## Cavia porcellus Ubiquitin specific peptidase 24 (USP24) [H0VTW0]

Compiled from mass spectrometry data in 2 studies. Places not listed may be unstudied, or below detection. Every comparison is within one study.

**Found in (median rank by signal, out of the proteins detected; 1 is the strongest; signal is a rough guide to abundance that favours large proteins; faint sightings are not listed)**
choroid: no. 2000 of 6700 (1 study)
retina: no. 3900 of 6600 (1 study)
sclera: no. 3900 of 6100 (1 study)

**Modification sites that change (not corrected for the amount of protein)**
S1217 phosphorylation (XP_023418325.1): aortic constriction plus isoproterenol heart failure vs sham control, in left ventricle free wall of guinea pig hearts: 1.5x higher (n=4)
S1217 phosphorylation (XP_023418325.1): SB p38 inhibitor treatment vs no inhibitor, both in aortic constriction plus isoproterenol heart failure, in left ventricle free wall of guinea pig hearts: 1.6x lower (n=4)